== LOC100778103 Pept_C1 domain-containing protein in Glycine max ==

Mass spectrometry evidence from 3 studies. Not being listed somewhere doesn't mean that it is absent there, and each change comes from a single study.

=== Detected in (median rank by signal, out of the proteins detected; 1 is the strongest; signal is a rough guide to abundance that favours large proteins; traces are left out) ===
  alternative protein food; #2000 of 4300 (1 study)
  leaf; #2800 of 7200 (1 study)
  root; #2900 of 5500 (1 study)

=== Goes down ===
  flooding (2 days) vs non-flooded, in mutant line [roots including hypocotyl of 4-day-old soybean seedlings, flooding-tolerant mutant line]: 1.7x (n=3)